# FAM103A1 – Family with sequence similarity 103 member A1 in Gallus gallus

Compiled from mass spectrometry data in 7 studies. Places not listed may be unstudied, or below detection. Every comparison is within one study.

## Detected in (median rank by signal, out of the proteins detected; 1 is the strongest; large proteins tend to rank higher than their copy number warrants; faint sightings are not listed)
* bursa of Fabricius (Gallus gallus with Reticuloendotheliosis virus)  #1000 of 5600 (1 study)
* chondrogenic micromass culture  #1200 of 5900 (1 study)
* DT40 cells  #2000 of 5100 (2 studies, 1400 to 2700)
* brain  #2300 of 6300 (1 study)
* liver  #2700 of 5300 (1 study)

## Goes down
* day 15 vs day 1 of chondrogenic culture [chondrogenic micromass cultures from chicken embryonic limb bud chondroprogenitor cells]: 2.5x (n=3)
* day 6 vs day 1 of chondrogenic culture [chondrogenic micromass cultures from chicken embryonic limb bud chondroprogenitor cells]: 6.3x (n=3)

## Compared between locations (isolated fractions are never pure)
* migrasomes (collagen) vs cell body [Gallus gallus embryo cells]: 1.6x lower (n=3)
* migrasomes (trypsin) vs cell body [Gallus gallus embryo cells]: 2.3x lower (n=2)